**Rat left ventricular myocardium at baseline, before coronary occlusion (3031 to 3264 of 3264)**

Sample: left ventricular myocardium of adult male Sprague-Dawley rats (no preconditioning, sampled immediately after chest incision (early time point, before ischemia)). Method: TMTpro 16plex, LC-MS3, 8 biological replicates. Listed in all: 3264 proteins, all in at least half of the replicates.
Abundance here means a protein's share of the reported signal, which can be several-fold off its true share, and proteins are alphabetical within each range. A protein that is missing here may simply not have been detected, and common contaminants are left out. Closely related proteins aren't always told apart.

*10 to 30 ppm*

- AABR07046657.1
- Aip
- Arf6
- Arl8a
- Atrn
- Birc6
- C6
- Cask
- Cbr3
- CEFIP
- Chmp5
- Dusp27
- Dvl3
- Ecm1
- Fam107b
- Fam126a
- Fhl3
- Fitm1
- Fkbp15
- Gap43
- gr
- Hacd3
- Hspa14
- Itgav
- Lancl2
- Lcn12
- Lipe
- Lonp2
- Mapk12
- Mcl1
- Metap1d
- Minpp1
- Mtus1
- Mvb12b
- Myadm
- Naa25
- Nagk
- Ndufb2
- Nectin2
- Nisch
- Nudt4
- Nxf1
- Otulin
- Pars2
- Pgrmc1
- Pkp4
- Prpf6
- Rab4b
- Rapgef2
- Rbks
- RGD1309534
- Rragc
- Rwdd4
- Sap18
- Scamp2
- Sik3
- Slc12a2
- Snrpb2
- Srsf2
- Sugp1
- Tanc1
- Tcof1
- Timm17a
- Tmem41b
- U2af1
- Urod
- Usp8
- Vps16
- Vps45
- Vti1a
- Wasf2
- Washc5
- Zfand2b
- Zranb2

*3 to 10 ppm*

- AABR07031972.1
- Abcc1
- Abra
- Actn4
- Adh1c
- Adnp
- Ado
- Adprh
- Afg3l1
- Ago1
- Agps
- Alad
- Alkbh3
- Ampd3
- Apol11a
- Appl1
- Art4
- Atp2b4
- Atp5mf
- Atpaf2
- Aup1
- Btnl9
- Camlg
- Camp
- Ccdc9b
- Ccpg1
- Cd93
- Cep170
- Chd4
- Cnn2
- Cnst
- Coro7
- Cpsf7
- Dcaf11
- Dcun1d2
- Ddhd2
- Ddx21
- Efl1
- Egfr
- Ehd3
- Eif2d
- Eif2s3y
- Eml4
- Enah
- Etfrf1
- Evl
- F10
- F5
- Fhip1b
- Fkbp2
- Fn3krp
- G4
- Gaa
- Gde1
- Gimap8
- Gna11
- Gnb2
- Golim4
- Gp1bb
- Gstm4
- Gtpbp6
- Hdac6
- Hexb
- Hmgcs1
- Hpca
- Hsd17b11
- Hspbp1
- Htatsf1
- Ikbkg
- Immt
- Ivns1abp
- Jcad
- Kalrn
- Lcmt1
- LOC100911101
- LOC103689968
- Lrrc40
- Lyz1
- Me2
- MGC108823
- Micall1
- Mindy1
- Mms19
- Mpo
- Mrpl14
- Mrs2
- Mtmr1
- Mtor
- Mtus2
- Myg1
- Myh4
- Myl12b
- Nbeal1
- Necap2
- Nif3l1
- Nup188
- Ogfr
- Pcolce
- Pdlim5
- Pds5b
- Pfkfb2
- Pitpnc1
- Pofut2
- Ppme1
- Ppp1r13b
- Ppp1r2
- Ppp6r2
- Prrc2a
- Ptbp1
- Beta cardiac myosin heavy chain (Q9R0H4)
- Rab24
- Rab28
- Rab8a
- Ralgapb
- Rbfa
- Rbm27
- Rbms2
- Retsat
- rGM2AP
- Rufy1
- Sart3
- Sec11a
- Sec23b
- Sec61a1
- Sec61a2
- Slc35f6
- Smarce1
- Smtn
- Sts
- Sun1
- Tab1
- tap1
- Tapt1
- Tbc1d15
- Tbcc
- Thumpd1
- Tmed2
- Tmed9
- Tmod2
- Tmx2
- Tns2
- Top1
- Tor1aip2
- Trappc3
- Triobp
- Txnip
- Ube2h
- Uchl5
- Usp28
- Usp39
- Vps13d
- Wdr13
- Wdr26
- Yap1
- Zfp36l1
- Zfr

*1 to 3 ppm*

- Atp2a1
- C4bpb
- DDX3Y
- Krt18